## RABE1A (Ras-related protein RABE1a), Arabidopsis thaliana [O24466]

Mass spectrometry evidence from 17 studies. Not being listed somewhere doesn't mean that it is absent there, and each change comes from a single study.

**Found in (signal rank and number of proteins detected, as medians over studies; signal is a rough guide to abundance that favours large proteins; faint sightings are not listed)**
  root  rank 460 of 4800 (3 studies, 320 to 4100)
  cell suspension culture  rank 900 of 4800 (1 study)
  shoot  rank 1500 of 5200 (2 studies, 340 to 2600)
  seedling  rank 1700 of 4000 (5 studies, 1300 to 4000)
  cultured cells  rank 2500 of 4700 (2 studies, 1400 to 3500)
  whole plant  rank 2700 of 4600 (3 studies, 1900 to 2800)
  seed  rank 3700 of 7800 (1 study)

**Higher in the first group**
  snap33-1 mutant vs wild type, in 12-day-old Arabidopsis thaliana seedlings: 1.7x (n=3)

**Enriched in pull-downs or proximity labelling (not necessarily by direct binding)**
  SWP73A-YFP pull-down vs YFP-only control, in anti-GFP pull-downs from three-week-old Arabidopsis thaliana plants: 2.5x (n=6)
  SWI3D-YFP pull-down vs YFP-only control, in anti-GFP pull-downs from three-week-old Arabidopsis thaliana plants: 2.3x (n=3)